## Ixodes ricinus A0A0K8R485, ATP synthase subunit alpha

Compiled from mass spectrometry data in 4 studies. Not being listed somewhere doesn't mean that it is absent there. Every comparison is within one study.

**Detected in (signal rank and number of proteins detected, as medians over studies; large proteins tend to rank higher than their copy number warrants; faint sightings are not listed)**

• midgut | #64 of 800 (3 studies, 20 to 99)
• hemocytes | #97 of 220 (1 study)

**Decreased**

• 4 days after detachment vs unfed — midgut of adult female Ixodes ricinus ticks — 1.6× (n=3)
• 6 days after detachment vs unfed — midgut of adult female Ixodes ricinus ticks — 1.7× (n=3)